# Danio rerio dhcr7 – 7-dehydrocholesterol reductase

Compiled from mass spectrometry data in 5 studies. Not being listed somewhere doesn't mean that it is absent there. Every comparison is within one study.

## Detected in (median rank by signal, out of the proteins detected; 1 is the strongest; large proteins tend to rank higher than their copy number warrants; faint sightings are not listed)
PAC2 cells | #380 of 6400 (1 study)
retina | #700 of 1300 (1 study)
embryo | #3000 of 7700 (1 study)
liver | #3200 of 5200 (1 study)
larva | #4000 of 6000 (1 study)

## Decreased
day 28 (late stationary phase) vs day 4 (early exponential phase) [zebrafish PAC2 embryonic cell line cultured cells]: 2.7-fold (n=3)
day 18 (early stationary phase) vs day 7 (mid-exponential phase) [zebrafish PAC2 embryonic cell line cultured cells]: 1.7-fold (n=3)